**Zymomonas mobilis hcp, Hydroxylamine reductase [Q5NRB3]**

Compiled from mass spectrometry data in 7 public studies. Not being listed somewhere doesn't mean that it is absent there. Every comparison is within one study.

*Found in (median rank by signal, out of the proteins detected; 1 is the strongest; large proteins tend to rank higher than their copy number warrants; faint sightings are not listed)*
cultured cells [#460 of 1500 (7 studies, 180 to 930)]

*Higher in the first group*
sucrose-adapted growth vs glucose growth, in extracellular fraction (culture supernatant) of Zymomonas mobilis ZM4 expressing Caulobacter crescentus glycosyl hydrolase GH3: 1.6x (n=3)
25% hydrolysate vs minimal medium, in Zymomonas mobilis ZM4 cultures grown anaerobically: 1.6x (n=3)

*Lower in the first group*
aerobic vs anaerobic growth, rich medium, stationary phase, in Zymomonas mobilis ZM4 cells grown in rich medium with glucose: 4x (n=3)
minimal vs rich medium, anaerobic, growth phase, in Zymomonas mobilis ZM4 cells grown in minimal medium with glucose vs Zymomonas mobilis ZM4 cells grown in rich medium with glucose: 2.3x (n=3)